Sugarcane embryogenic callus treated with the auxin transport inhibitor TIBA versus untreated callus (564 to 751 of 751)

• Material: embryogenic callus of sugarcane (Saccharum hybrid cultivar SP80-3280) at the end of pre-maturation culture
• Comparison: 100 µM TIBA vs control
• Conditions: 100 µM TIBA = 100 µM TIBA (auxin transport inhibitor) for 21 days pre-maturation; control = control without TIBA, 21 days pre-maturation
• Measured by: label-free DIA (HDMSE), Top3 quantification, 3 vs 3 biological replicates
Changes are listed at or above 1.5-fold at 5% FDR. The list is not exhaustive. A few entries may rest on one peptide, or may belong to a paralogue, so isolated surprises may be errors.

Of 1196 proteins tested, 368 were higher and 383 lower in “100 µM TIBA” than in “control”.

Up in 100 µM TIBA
{"id": "Sspon.03G0012320-1A", "protein name": "probable V-type proton ATPase subunit d", "factor": "1.9×", "replicates agreeing": "3/3"}
{"id": "Sspon.04G0013460-1T", "protein name": "cinnamoyl CoA reductase-like 2a", "factor": "1.9×", "replicates agreeing": "3/3"}
{"id": "Sspon.07G0000350-2B", "protein name": "Hypersensitive-induced response protein-like protein 1", "factor": "1.9×", "replicates agreeing": "3/3"}
{"id": "Sspon.04G0001610-2C", "protein name": "Leucine aminopeptidase 2 chloroplastic", "factor": "1.9×", "replicates agreeing": "3/3"}
{"id": "Sspon.07G0010360-2B", "protein name": "ruBisCO large subunit-binding protein subunit alpha, chloroplastic", "factor": "1.9×", "replicates agreeing": "3/3"}
{"id": "Sspon.08G0016220-1T", "protein name": "transketolase, chloroplastic", "factor": "1.9×", "replicates agreeing": "3/3"}
{"id": "Sspon.02G0028960-3C", "protein name": "translocon-associated protein beta (TRAPB) family protein", "factor": "1.9×", "replicates agreeing": "3/3"}
{"id": "Sspon.03G0020230-1A", "protein name": "Octicosapeptide/Phox/Bem1p family protein", "factor": "1.9×", "replicates agreeing": "3/3"}
{"id": "Sspon.04G0015770-1A", "protein name": "fumarylacetoacetase", "factor": "1.9×", "replicates agreeing": "3/3"}
{"id": "Sspon.01G0009450-1A", "protein name": "UDP-glucuronic acid decarboxylase 2", "factor": "1.9×", "replicates agreeing": "3/3"}
{"id": "Sspon.08G0022540-2C", "protein name": "sucrose synthase 1", "factor": "1.8×", "replicates agreeing": "3/3"}
{"id": "Sspon.02G0059770-1D", "protein name": "importin subunit beta-1", "factor": "1.8×", "replicates agreeing": "3/3"}
{"id": "Sspon.03G0010040-1A", "protein name": "cytosolic isocitrate dehydrogenase", "factor": "1.8×", "replicates agreeing": "3/3"}
{"id": "Sspon.02G0030710-3D", "protein name": "methylcrotonoyl-CoA carboxylase subunit alpha, mitochondrial", "factor": "1.8×", "replicates agreeing": "3/3"}
{"id": "Sspon.04G0000920-1A", "protein name": "glutathione reductase, cytosolic", "factor": "1.8×", "replicates agreeing": "3/3"}
{"id": "Sspon.06G0021820-1B", "protein name": "aminopeptidase M1-B", "factor": "1.8×", "replicates agreeing": "3/3"}
{"id": "Sspon.02G0034720-2C", "protein name": "importin-5 isoform X2", "factor": "1.8×", "replicates agreeing": "3/3"}
{"id": "Sspon.03G0028600-1B", "protein name": "cysteine proteinase EP-B 2", "factor": "1.8×", "replicates agreeing": "3/3"}
{"id": "Sspon.06G0011250-1A", "protein name": "tyrosyl-tRNA synthetase", "factor": "1.8×", "replicates agreeing": "3/3"}
{"id": "Sspon.03G0016320-1A", "protein name": "coatomer subunit beta-2", "factor": "1.8×", "replicates agreeing": "3/3"}
{"id": "Sspon.08G0024210-1B", "protein name": "6-phosphogluconate dehydrogenase, decarboxylating 1", "factor": "1.8×", "replicates agreeing": "3/3"}
{"id": "Sspon.01G0052050-1C", "protein name": "trifunctional UDP-glucose 4,6-dehydratase/UDP-4-keto-6-deoxy-D-glucose 3,5-epimerase/UDP-4-keto-L-rhamnose-reductase RHM1", "factor": "1.8×", "replicates agreeing": "3/3"}
{"id": "Sspon.04G0021730-2C", "protein name": "caffeic acid 3-O-methyltransferase", "factor": "1.8×", "replicates agreeing": "3/3"}
{"id": "Sspon.01G0020960-1A", "protein name": "DEAD-box ATP-dependent RNA helicase 12", "factor": "1.8×", "replicates agreeing": "3/3"}
{"id": "Sspon.02G0008310-1A", "protein name": "UDP-glucose pyrophosphorylase2", "factor": "1.8×", "replicates agreeing": "3/3"}
{"id": "Sspon.02G0018830-2P", "protein name": "monodehydroascorbate reductase", "factor": "1.8×", "replicates agreeing": "3/3"}
{"id": "Sspon.01G0031120-1A", "protein name": "Mitochondrial Rho GTPase", "factor": "1.8×", "replicates agreeing": "3/3"}
{"id": "Sspon.08G0013070-1A", "protein name": "Monocopper oxidase-like protein SKU5", "factor": "1.7×", "replicates agreeing": "3/3"}
{"id": "Sspon.04G0009330-1P", "protein name": "glycerophosphodiester phosphodiesterase GDPDL3", "factor": "1.7×", "replicates agreeing": "3/3"}
{"id": "Sspon.04G0005220-1A", "protein name": "ATP synthase subunit O, mitochondrial", "factor": "1.7×", "replicates agreeing": "3/3"}
{"id": "Sspon.04G0011310-3C", "protein name": "TUDOR-SN protein 1", "factor": "1.7×", "replicates agreeing": "3/3"}
{"id": "Sspon.01G0031230-2B", "protein name": "ras-related protein RABE1c", "factor": "1.7×", "replicates agreeing": "3/3"}
{"id": "Sspon.03G0005630-3C", "protein name": "lysosomal Pro-X carboxypeptidase-like", "factor": "1.7×", "replicates agreeing": "3/3"}
{"id": "Sspon.05G0002190-1P", "protein name": "D-3-phosphoglycerate dehydrogenase 3, chloroplastic-like", "factor": "1.7×", "replicates agreeing": "3/3"}
{"id": "Sspon.01G0005630-1A", "protein name": "mitochondrial outer membrane protein porin 5", "factor": "1.7×", "replicates agreeing": "3/3"}
{"id": "Sspon.03G0000450-2C", "protein name": "Dynamin-related protein 3A", "factor": "1.7×", "replicates agreeing": "3/3"}
{"id": "Sspon.07G0016040-1A", "protein name": "actin-97", "factor": "1.7×", "replicates agreeing": "3/3"}
{"id": "Sspon.03G0032440-1B", "protein name": "probable aldo-keto reductase 1", "factor": "1.7×", "replicates agreeing": "3/3"}
{"id": "Sspon.07G0014260-3D", "protein name": "glutamate--cysteine ligase A, chloroplastic", "factor": "1.7×", "replicates agreeing": "3/3"}
{"id": "Sspon.01G0003870-2B", "protein name": "Serine/threonine-protein phosphatase", "factor": "1.7×", "replicates agreeing": "3/3"}
{"id": "Sspon.05G0017460-4D", "protein name": "protein disulfide-isomerase", "factor": "1.7×", "replicates agreeing": "3/3"}
{"id": "Sspon.04G0002780-1A", "protein name": "presequence protease 1, chloroplastic/mitochondrial", "factor": "1.7×", "replicates agreeing": "3/3"}
{"id": "Sspon.07G0004610-2B", "protein name": "sulfite reductase [ferredoxin], chloroplastic", "factor": "1.7×", "replicates agreeing": "3/3"}
{"id": "Sspon.04G0004570-1A", "protein name": "Retrotransposon protein Ty1-copia subclass", "factor": "1.7×", "replicates agreeing": "3/3"}
{"id": "Sspon.02G0021910-1A", "protein name": "peroxidase 1", "factor": "1.7×", "replicates agreeing": "3/3"}
{"id": "Sspon.01G0011010-1A", "protein name": "Apoptotic chromatin condensation inducer in the nucleus", "factor": "1.7×", "replicates agreeing": "3/3"}
{"id": "Sspon.03G0010270-2B", "protein name": "Plastidic ATP/ADP-transporter", "factor": "1.7×", "replicates agreeing": "3/3"}
{"id": "Sspon.07G0004610-1A", "protein name": "sulfite reductase [ferredoxin], chloroplastic", "factor": "1.7×", "replicates agreeing": "3/3"}
{"id": "Sspon.05G0016310-1P", "protein name": "xylanase inhibitor protein 1", "factor": "1.7×", "replicates agreeing": "3/3"}
{"id": "Sspon.01G0029750-1P", "protein name": "probable glutathione S-transferase parC", "factor": "1.7×", "replicates agreeing": "3/3"}
{"id": "Sspon.07G0020390-1A", "protein name": "disease resistance protein RGA2-like isoform X1", "factor": "1.7×", "replicates agreeing": "3/3"}
{"id": "Sspon.01G0031940-3D", "protein name": "actin-3", "factor": "1.6×", "replicates agreeing": "3/3"}
{"id": "Sspon.08G0022510-1T", "protein name": "3-oxoacyl-[acyl-carrier-protein] synthase I, chloroplastic", "factor": "1.6×", "replicates agreeing": "3/3"}
{"id": "Sspon.07G0008690-1A", "protein name": "mannosylglycoprotein endo-beta-mannosidase", "factor": "1.6×", "replicates agreeing": "3/3"}
{"id": "Sspon.07G0006170-1P", "protein name": "Putative PWWP domain family protein", "factor": "1.6×", "replicates agreeing": "3/3"}
{"id": "Sspon.01G0025470-2B", "protein name": "stromal 70 kDa heat shock-related protein, chloroplastic", "factor": "1.6×", "replicates agreeing": "3/3"}
{"id": "Sspon.07G0001660-1A", "protein name": "T-complex protein 1 subunit theta", "factor": "1.6×", "replicates agreeing": "3/3"}
{"id": "Sspon.04G0011810-2C", "protein name": "Ubiquitin-like modifier-activating enzyme 5", "factor": "1.6×", "replicates agreeing": "3/3"}
{"id": "Sspon.04G0016910-3C", "protein name": "nucleoid-associated protein At2g24020, chloroplastic-like", "factor": "1.6×", "replicates agreeing": "3/3"}
{"id": "Sspon.07G0000280-1A", "protein name": "DNA damage-binding protein 1a", "factor": "1.6×", "replicates agreeing": "3/3"}
{"id": "Sspon.08G0014800-1A", "protein name": "profilin LP04", "factor": "1.6×", "replicates agreeing": "3/3"}
{"id": "Sspon.04G0000280-1P", "protein name": "protein BTR1", "factor": "1.6×", "replicates agreeing": "3/3"}
{"id": "Sspon.08G0016210-1A", "protein name": "5-enolpyruvylshikimate-3-phosphate synthase", "factor": "1.6×", "replicates agreeing": "3/3"}
{"id": "Sspon.03G0022570-1P", "protein name": "acyl transferase 9", "factor": "1.6×", "replicates agreeing": "3/3"}
{"id": "Sspon.01G0016990-1A", "protein name": "40S ribosomal protein S7", "factor": "1.6×", "replicates agreeing": "3/3"}
{"id": "Sspon.06G0023260-2C", "protein name": "putative aconitate hydratase, cytoplasmic", "factor": "1.6×", "replicates agreeing": "3/3"}
{"id": "Sspon.06G0007580-3C", "protein name": "pyrophosphate--fructose 6-phosphate 1-phosphotransferase subunit alpha-like", "factor": "1.6×", "replicates agreeing": "3/3"}
{"id": "Sspon.08G0014550-1A", "protein name": "putative esterase", "factor": "1.6×", "replicates agreeing": "3/3"}
{"id": "Sspon.02G0019390-2B", "protein name": "phosphomannomutase/phosphoglucomutase isoform X1", "factor": "1.6×", "replicates agreeing": "3/3"}
{"id": "Sspon.01G0042980-1P", "protein name": "uncharacterized oxidoreductase At4g09670-like", "factor": "1.6×", "replicates agreeing": "3/3"}
{"id": "Sspon.01G0002150-4D", "protein name": "putative aconitate hydratase, cytoplasmic", "factor": "1.6×", "replicates agreeing": "3/3"}
{"id": "Sspon.07G0024170-2C", "protein name": "Protein RETICULATA-RELATED 4, chloroplastic", "factor": "1.6×", "replicates agreeing": "3/3"}
{"id": "Sspon.05G0008290-1A", "protein name": "Malate synthase, glyoxysomal", "factor": "1.6×", "replicates agreeing": "3/3"}
{"id": "Sspon.01G0002910-3C", "protein name": "proteasome subunit alpha type-5", "factor": "1.6×", "replicates agreeing": "3/3"}
{"id": "Sspon.05G0004890-2C", "protein name": "dihydrolipoyllysine-residue succinyltransferase component of 2-oxoglutarate dehydrogenase complex", "factor": "1.5×", "replicates agreeing": "3/3"}
{"id": "Sspon.05G0017460-1A", "protein name": "protein disulfide-isomerase", "factor": "1.5×", "replicates agreeing": "3/3"}
{"id": "Sspon.08G0024680-1P", "protein name": "chitinase", "factor": "1.5×", "replicates agreeing": "3/3"}
{"id": "Sspon.03G0031200-1B", "protein name": "trehalose-6-phosphate synthase15", "factor": "1.5×", "replicates agreeing": "3/3"}
{"id": "Sspon.01G0021730-2B", "protein name": "heat shock 70 kDa protein, mitochondrial-like", "factor": "1.5×", "replicates agreeing": "3/3"}
{"id": "Sspon.01G0048650-1B", "protein name": "Glutamate dehydrogenase", "factor": "1.5×", "replicates agreeing": "3/3"}
{"id": "Sspon.04G0016510-1T", "protein name": "SUN domain-containing protein 2-like", "factor": "1.5×", "replicates agreeing": "3/3"}
{"id": "Sspon.02G0013220-1T", "protein name": "alpha-amylase isozyme 3C", "factor": "1.5×", "replicates agreeing": "3/3"}
{"id": "Sspon.03G0000390-1A", "protein name": "probable mitochondrial import receptor subunit TOM20", "factor": "1.5×", "replicates agreeing": "3/3"}
{"id": "Sspon.01G0011850-1A", "protein name": "sucrose synthase 2", "factor": "1.5×", "replicates agreeing": "3/3"}
{"id": "Sspon.06G0002460-4D", "protein name": "70 kDa peptidyl-prolyl isomerase", "factor": "1.5×", "replicates agreeing": "3/3"}
{"id": "Sspon.01G0033570-1P", "protein name": "Protein EXPORTIN 1A", "factor": "1.5×", "replicates agreeing": "3/3"}
{"id": "Sspon.04G0020180-1A", "protein name": "Spermine synthase", "factor": "1.5×", "replicates agreeing": "3/3"}

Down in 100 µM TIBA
{"gene or accession": "Sspon.01G0019110-3C", "protein name": "heterogeneous nuclear ribonucleoprotein 1-like", "factor": "1.9×", "replicates agreeing": "3/3"}
{"gene or accession": "Sspon.02G0001270-1A", "protein name": "stress-related protein", "factor": "1.9×", "replicates agreeing": "3/3"}
{"gene or accession": "Sspon.08G0005160-3D", "protein name": "proteasome subunit beta type-3", "factor": "1.9×", "replicates agreeing": "3/3"}
{"gene or accession": "Sspon.04G0009830-1P", "protein name": "aldose 1-epimerase", "factor": "1.9×", "replicates agreeing": "3/3"}
{"gene or accession": "Sspon.04G0011250-2D", "protein name": "Peptidyl-prolyl cis-trans isomerase", "factor": "1.9×", "replicates agreeing": "3/3"}
{"gene or accession": "Sspon.02G0029860-4D", "protein name": "serine hydroxymethyltransferase 4-like", "factor": "1.9×", "replicates agreeing": "3/3"}
{"gene or accession": "Sspon.07G0012540-4D", "protein name": "importin subunit alpha-1b", "factor": "1.9×", "replicates agreeing": "3/3"}
{"gene or accession": "Sspon.06G0024260-1B", "protein name": "60S acidic ribosomal protein P0", "factor": "1.9×", "replicates agreeing": "3/3"}
{"gene or accession": "Sspon.03G0010130-1P", "protein name": "ketol-acid reductoisomerase, chloroplastic", "factor": "1.9×", "replicates agreeing": "3/3"}
{"gene or accession": "Sspon.03G0010210-1A", "protein name": "malate dehydrogenase, mitochondrial", "factor": "1.8×", "replicates agreeing": "3/3"}
{"gene or accession": "Sspon.04G0008600-1A", "protein name": "acetolactate synthase small subunit 2, chloroplastic", "factor": "1.8×", "replicates agreeing": "3/3"}
{"gene or accession": "Sspon.03G0006020-1A", "protein name": "aspartate aminotransferase, cytoplasmic", "factor": "1.8×", "replicates agreeing": "3/3"}
{"gene or accession": "Sspon.03G0005770-3D", "protein name": "probable indole-3-acetic acid-amido synthetase GH3.2", "factor": "1.8×", "replicates agreeing": "3/3"}
{"gene or accession": "Sspon.08G0011450-1P", "protein name": "polyadenylate-binding protein 2", "factor": "1.8×", "replicates agreeing": "3/3"}
{"gene or accession": "Sspon.02G0011880-3D", "protein name": "nuclear transcription factor Y subunit C-6", "factor": "1.8×", "replicates agreeing": "3/3"}
{"gene or accession": "Sspon.06G0004460-1A", "protein name": "Dihydroxy-acid dehydratase chloroplastic", "factor": "1.8×", "replicates agreeing": "3/3"}
{"gene or accession": "Sspon.06G0032050-1C", "protein name": "T-complex protein 1 subunit theta", "factor": "1.8×", "replicates agreeing": "3/3"}
{"gene or accession": "Sspon.01G0020440-1A", "protein name": "Eukaryotic translation initiation factor 2 subunit alpha", "factor": "1.8×", "replicates agreeing": "3/3"}
{"gene or accession": "Sspon.07G0000580-3C", "protein name": "DEAD-box ATP-dependent RNA helicase 15-like isoform X2", "factor": "1.8×", "replicates agreeing": "3/3"}
{"gene or accession": "Sspon.01G0051840-1P", "protein name": "oxysterol-binding protein-related protein 3A-like", "factor": "1.8×", "replicates agreeing": "3/3"}
{"gene or accession": "Sspon.07G0003330-2B", "protein name": "Histone deacetylase HDT2", "factor": "1.8×", "replicates agreeing": "3/3"}
{"gene or accession": "Sspon.01G0008190-1A", "protein name": "argininosuccinate lyase, chloroplastic", "factor": "1.8×", "replicates agreeing": "3/3"}
{"gene or accession": "Sspon.07G0017580-2B", "protein name": "V-type proton ATPase subunit C", "factor": "1.8×", "replicates agreeing": "3/3"}
{"gene or accession": "Sspon.01G0016620-1A", "protein name": "L-Aspartase-like family protein", "factor": "1.8×", "replicates agreeing": "3/3"}
{"gene or accession": "Sspon.05G0027600-1B", "protein name": "serine/arginine-rich splicing factor RS31", "factor": "1.8×", "replicates agreeing": "2/2"}
{"gene or accession": "Sspon.01G0052010-1C", "protein name": "heat shock cognate 70 kDa protein-like", "factor": "1.8×", "replicates agreeing": "3/3"}
{"gene or accession": "Sspon.05G0000280-1A", "protein name": "probable aspartyl protease At4g16563", "factor": "1.8×", "replicates agreeing": "3/3"}
{"gene or accession": "Sspon.04G0002660-2B", "protein name": "mitochondrial phosphate carrier protein 3, mitochondrial", "factor": "1.8×", "replicates agreeing": "3/3"}
{"gene or accession": "Sspon.01G0005410-1A", "protein name": "Serine--tRNA ligase cytoplasmic", "factor": "1.8×", "replicates agreeing": "3/3"}
{"gene or accession": "Sspon.01G0035900-2P", "protein name": "T-complex protein 1 subunit gamma", "factor": "1.8×", "replicates agreeing": "3/3"}
{"gene or accession": "Sspon.04G0021320-1A", "protein name": "catalase isozyme 3", "factor": "1.8×", "replicates agreeing": "3/3"}
{"gene or accession": "Sspon.01G0008860-4D", "protein name": "ricin B-like lectin R40C1", "factor": "1.8×", "replicates agreeing": "3/3"}
{"gene or accession": "Sspon.05G0026250-1B", "protein name": "putative mediator of RNA polymerase II transcription subunit 37c", "factor": "1.8×", "replicates agreeing": "3/3"}
{"gene or accession": "Sspon.01G0013210-3P", "protein name": "putative glutathione S-transferase GSTU6", "factor": "1.8×", "replicates agreeing": "3/3"}
{"gene or accession": "Sspon.02G0041640-1B", "protein name": "chromatin remodeling protein EBS", "factor": "1.7×", "replicates agreeing": "3/3"}
{"gene or accession": "Sspon.07G0030550-1C", "protein name": "glutamate-1-semialdehyde 2,1-aminomutase, chloroplastic", "factor": "1.7×", "replicates agreeing": "3/3"}
{"gene or accession": "Sspon.05G0008290-3C", "protein name": "malate synthase, glyoxysomal", "factor": "1.7×", "replicates agreeing": "3/3"}
{"gene or accession": "Sspon.05G0002120-3D", "protein name": "probable inactive UDP-arabinopyranose mutase 2 isoform X2", "factor": "1.7×", "replicates agreeing": "3/3"}
{"gene or accession": "Sspon.01G0011850-1P", "protein name": "sucrose synthase 2", "factor": "1.7×", "replicates agreeing": "3/3"}
{"gene or accession": "Sspon.03G0007520-2P", "protein name": "RGG repeats nuclear RNA binding protein A-like", "factor": "1.7×", "replicates agreeing": "3/3"}
{"gene or accession": "Sspon.01G0046680-1P", "protein name": "Alba DNA/RNA-binding protein", "factor": "1.7×", "replicates agreeing": "3/3"}
{"gene or accession": "Sspon.01G0045890-2D", "protein name": "acidic leucine-rich nuclear phosphoprotein 32-related protein", "factor": "1.7×", "replicates agreeing": "3/3"}
{"gene or accession": "Sspon.02G0023390-3P", "protein name": "60S ribosomal protein L4-1", "factor": "1.7×", "replicates agreeing": "3/3"}
{"gene or accession": "Sspon.04G0000020-1A", "protein name": "thioredoxin reductase NTRB", "factor": "1.7×", "replicates agreeing": "3/3"}
{"gene or accession": "Sspon.02G0023790-1A", "protein name": "60S ribosomal protein L15", "factor": "1.7×", "replicates agreeing": "3/3"}
{"gene or accession": "Sspon.02G0009630-1A", "protein name": "probable 6-phosphogluconolactonase 4, chloroplastic", "factor": "1.7×", "replicates agreeing": "3/3"}
{"gene or accession": "Sspon.04G0015030-2B", "protein name": "aminopeptidase M1-A", "factor": "1.7×", "replicates agreeing": "3/3"}
{"gene or accession": "Sspon.04G0018480-2C", "protein name": "splicing factor 3B subunit 1", "factor": "1.7×", "replicates agreeing": "3/3"}
{"gene or accession": "Sspon.02G0018980-2P", "protein name": "ribonucleoprotein, chloroplastic", "factor": "1.7×", "replicates agreeing": "3/3"}
{"gene or accession": "Sspon.02G0015690-3C", "protein name": "enolase 1, chloroplastic", "factor": "1.7×", "replicates agreeing": "3/3"}
{"gene or accession": "Sspon.06G0004000-3C", "protein name": "probable 26S proteasome non-ATPase regulatory subunit 3", "factor": "1.7×", "replicates agreeing": "3/3"}
{"gene or accession": "Sspon.07G0033930-1C", "protein name": "E3 ubiquitin-protein ligase UPL1", "factor": "1.7×", "replicates agreeing": "3/3"}
{"gene or accession": "Sspon.02G0011980-1A", "protein name": "Heat shock protein Hsp90", "factor": "1.7×", "replicates agreeing": "3/3"}
{"gene or accession": "Sspon.07G0006570-1A", "protein name": "uracil phosphoribosyltransferase", "factor": "1.7×", "replicates agreeing": "3/3"}
{"gene or accession": "Sspon.06G0000240-2B", "protein name": "eukaryotic translation initiation factor 6-2", "factor": "1.7×", "replicates agreeing": "3/3"}
{"gene or accession": "Sspon.03G0009580-1A", "protein name": "eukaryotic translation initiation factor 3 subunit D-like", "factor": "1.7×", "replicates agreeing": "3/3"}
{"gene or accession": "Sspon.01G0052460-1C", "protein name": "40S ribosomal protein S7", "factor": "1.7×", "replicates agreeing": "3/3"}
{"gene or accession": "Sspon.01G0021190-1A", "protein name": "actin-2", "factor": "1.7×", "replicates agreeing": "3/3"}
{"gene or accession": "Sspon.01G0028570-1A", "protein name": "aspartate-semialdehyde dehydrogenase", "factor": "1.7×", "replicates agreeing": "3/3"}
{"gene or accession": "Sspon.07G0018540-4D", "protein name": "probable diaminopimelate decarboxylase, chloroplastic", "factor": "1.7×", "replicates agreeing": "3/3"}
{"gene or accession": "Sspon.01G0002010-1A", "protein name": "Glutathione S-transferase F11", "factor": "1.6×", "replicates agreeing": "3/3"}
{"gene or accession": "Sspon.03G0013850-3C", "protein name": "protein usf", "factor": "1.6×", "replicates agreeing": "3/3"}
{"gene or accession": "Sspon.03G0017020-1A", "protein name": "putative splicing factor 3A subunit 1", "factor": "1.6×", "replicates agreeing": "3/3"}
{"gene or accession": "Sspon.08G0016380-3D", "protein name": "histone H3.3-like", "factor": "1.6×", "replicates agreeing": "3/3"}
{"gene or accession": "Sspon.06G0020080-1B", "protein name": "nuclear transport factor 2", "factor": "1.6×", "replicates agreeing": "3/3"}
{"gene or accession": "Sspon.03G0010210-1P", "protein name": "malate dehydrogenase, mitochondrial-like", "factor": "1.6×", "replicates agreeing": "3/3"}
{"gene or accession": "Sspon.01G0046290-1B", "protein name": "glycine-rich RNA-binding protein RZ1C-like isoform X1", "factor": "1.6×", "replicates agreeing": "3/3"}
{"gene or accession": "Sspon.04G0025040-1P", "protein name": "prohibitin-3, mitochondrial-like", "factor": "1.6×", "replicates agreeing": "3/3"}
{"gene or accession": "Sspon.01G0048350-1B", "protein name": "predicted protein", "factor": "1.6×", "replicates agreeing": "3/3"}
{"gene or accession": "Sspon.02G0010620-1P", "protein name": "Pyruvate dehydrogenase E1 component subunit beta-1, mitochondrial", "factor": "1.6×", "replicates agreeing": "3/3"}
{"gene or accession": "Sspon.01G0041380-1B", "protein name": "3-hydroxyisobutyryl-CoA hydrolase 1-like", "factor": "1.6×", "replicates agreeing": "3/3"}
{"gene or accession": "Sspon.06G0015190-1A", "protein name": "dr1-associated corepressor", "factor": "1.6×", "replicates agreeing": "3/3"}
{"gene or accession": "Sspon.05G0012390-2B", "protein name": "glycine--tRNA ligase, mitochondrial 1-like", "factor": "1.6×", "replicates agreeing": "3/3"}
{"gene or accession": "Sspon.01G0029450-1A", "protein name": "Tubulin beta-7 chain", "factor": "1.6×", "replicates agreeing": "3/3"}
{"gene or accession": "Sspon.08G0005280-1A", "protein name": "RNA-binding (RRM/RBD/RNP motifs) family protein", "factor": "1.6×", "replicates agreeing": "3/3"}
{"gene or accession": "Sspon.01G0052180-1C", "protein name": "L-ascorbate peroxidase 1, cytosolic", "factor": "1.6×", "replicates agreeing": "3/3"}
{"gene or accession": "Sspon.06G0006090-2B", "protein name": "14-3-3-like protein GF14-C", "factor": "1.6×", "replicates agreeing": "3/3"}
{"gene or accession": "Sspon.02G0000970-2B", "protein name": "Alpha-galactosidase 3", "factor": "1.6×", "replicates agreeing": "3/3"}
{"gene or accession": "Sspon.07G0021680-1B", "protein name": "splicing factor U2af small subunit B", "factor": "1.6×", "replicates agreeing": "3/3"}
{"gene or accession": "Sspon.05G0036910-1D", "protein name": "6,7-dimethyl-8-ribityllumazine synthase", "factor": "1.6×", "replicates agreeing": "3/3"}
{"gene or accession": "Sspon.03G0033880-1B", "protein name": "asparagine--tRNA ligase, cytoplasmic 1", "factor": "1.5×", "replicates agreeing": "3/3"}
{"gene or accession": "Sspon.02G0027500-4D", "protein name": "Glycine-rich RNA-binding protein 3 mitochondrial", "factor": "1.5×", "replicates agreeing": "3/3"}
{"gene or accession": "Sspon.02G0022690-1A", "protein name": "coatomer subunit gamma-2", "factor": "1.5×", "replicates agreeing": "3/3"}
{"gene or accession": "Sspon.08G0013100-1P", "protein name": "BAG family molecular chaperone regulator 7", "factor": "1.5×", "replicates agreeing": "3/3"}
{"gene or accession": "Sspon.02G0016020-1A", "protein name": "mitochondrial outer membrane protein porin 1", "factor": "1.5×", "replicates agreeing": "3/3"}
{"gene or accession": "Sspon.01G0027630-1A", "protein name": "tubulin alpha-1 chain", "factor": "1.5×", "replicates agreeing": "3/3"}
{"gene or accession": "Sspon.01G0040460-1B", "protein name": "40S ribosomal protein S19", "factor": "1.5×", "replicates agreeing": "3/3"}
{"gene or accession": "Sspon.03G0014720-4D", "protein name": "protein disulfide isomerase-like 2-1", "factor": "1.5×", "replicates agreeing": "3/3"}
{"gene or accession": "Sspon.04G0033170-1C", "protein name": "apoptosis inhibitor 5-like protein API5", "factor": "1.5×", "replicates agreeing": "3/3"}
{"gene or accession": "Sspon.01G0003180-1A", "protein name": "DEAD-box ATP-dependent RNA helicase 38", "factor": "1.5×", "replicates agreeing": "3/3"}
{"gene or accession": "Sspon.06G0012450-1A", "protein name": "MA3 DOMAIN-CONTAINING TRANSLATION REGULATORY FACTOR 1-like", "factor": "1.5×", "replicates agreeing": "3/3"}
{"gene or accession": "Sspon.01G0009840-1A", "protein name": "nucleolar protein NOP56-like protein", "factor": "1.5×", "replicates agreeing": "3/3"}
{"gene or accession": "Sspon.08G0010120-2B", "protein name": "aldehyde dehydrogenase family 2 member B7, mitochondrial-like", "factor": "1.5×", "replicates agreeing": "3/3"}
{"gene or accession": "Sspon.04G0010770-4D", "protein name": "40S ribosomal protein S14", "factor": "1.5×", "replicates agreeing": "3/3"}
{"gene or accession": "Sspon.02G0037150-2C", "protein name": "Alanine--tRNA ligase", "factor": "1.5×", "replicates agreeing": "3/3"}
{"gene or accession": "Sspon.01G0000280-1A", "protein name": "tubulin beta-2 chain", "factor": "1.5×", "replicates agreeing": "3/3"}
{"gene or accession": "Sspon.07G0024880-1B", "protein name": "superoxide dismutase", "factor": "1.5×", "replicates agreeing": "3/3"}
{"gene or accession": "Sspon.02G0010620-2B", "protein name": "pyruvate dehydrogenase E1 component subunit beta-2, mitochondrial", "factor": "1.5×", "replicates agreeing": "3/3"}
{"gene or accession": "Sspon.01G0019480-1A", "protein name": "malate dehydrogenase, cytoplasmic", "factor": "1.5×", "replicates agreeing": "3/3"}
{"gene or accession": "Sspon.02G0026110-1A", "protein name": "probable pyridoxal 5'-phosphate synthase subunit PDX1.1", "factor": "1.5×", "replicates agreeing": "3/3"}
{"gene or accession": "Sspon.08G0007100-2P", "protein name": "V-type proton ATPase subunit B 2", "factor": "1.5×", "replicates agreeing": "3/3"}